# AGO2 Protein argonaute 2, Oryza sativa

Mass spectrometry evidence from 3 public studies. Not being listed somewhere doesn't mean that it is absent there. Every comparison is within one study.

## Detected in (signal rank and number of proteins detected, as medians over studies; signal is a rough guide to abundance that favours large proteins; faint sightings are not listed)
* leaf (Oryza sativa with Magnaporthe oryzae) | rank 1200 of 2300 (1 study)
* leaf | rank 2800 of 6200 (3 studies, 1800 to 5100)
* seed | rank 3400 of 6000 (1 study)

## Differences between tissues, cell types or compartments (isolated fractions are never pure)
* seed vs leaf — Oryza sativa — 1.6× higher (n=3)